**Pulmonary surfactant-associated protein A1 (SFTPA1) in Homo sapiens**

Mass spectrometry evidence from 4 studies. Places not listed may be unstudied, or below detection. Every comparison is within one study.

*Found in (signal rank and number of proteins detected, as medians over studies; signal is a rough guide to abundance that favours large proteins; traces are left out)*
* lung  rank 3900 of 9800 (2 studies, 580 to 7200)

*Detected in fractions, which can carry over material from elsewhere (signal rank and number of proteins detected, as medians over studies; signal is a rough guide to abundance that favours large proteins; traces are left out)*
* bronchoalveolar lavage fluid, depleted of abundant proteins  rank 340 of 1700 (1 study)

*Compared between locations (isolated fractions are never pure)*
* laser-microdissected formalin-fixed paraffin-embedded lung sections from people with idiopathic pulmonary fibrosis | blood vessels vs alveoli | 11× lower (n=3)